== PA14_28380, Cupin_3 domain-containing protein, Pseudomonas aeruginosa [A0A0H2ZBA1] ==

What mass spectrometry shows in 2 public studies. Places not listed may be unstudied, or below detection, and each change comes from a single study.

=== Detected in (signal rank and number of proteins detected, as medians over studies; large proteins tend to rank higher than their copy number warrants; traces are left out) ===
pellicle biofilm	rank 860 of 1800 (1 study)
cultured cells	rank 2100 of 4400 (1 study)

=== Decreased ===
nutrient-replete growth vs 48 h nitrogen starvation — Pseudomonas aeruginosa UCBPP-PA14 cells in MOPS minimal medium — 4.5x (n=4)